# ZDHHC5 – Palmitoyltransferase, Sus scrofa [A0A287AR08]

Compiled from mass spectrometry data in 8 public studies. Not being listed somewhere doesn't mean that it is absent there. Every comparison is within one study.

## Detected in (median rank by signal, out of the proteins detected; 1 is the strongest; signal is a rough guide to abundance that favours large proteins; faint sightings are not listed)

  anterior pituitary cells; no. 2000 of 6400 (1 study)
  endometrium; no. 2900 of 5100 (1 study)
  liver; no. 3600 of 5600 (1 study)
  right ventricle; no. 3400 of 5000 (1 study)
  left ventricle; no. 3400 of 5000 (1 study)
  pancreas; no. 4000 of 6500 (2 studies, 4000 to 4100)
  pancreatic ductal organoids; no. 5200 of 8300 (1 study)

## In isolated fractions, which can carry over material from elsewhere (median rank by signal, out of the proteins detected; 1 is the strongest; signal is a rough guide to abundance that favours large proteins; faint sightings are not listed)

  gastric parietal cells, tubulovesicles; no. 89 of 2400 (1 study)
  gastric parietal cells, stimulation-associated vesicles; no. 350 of 2400 (1 study)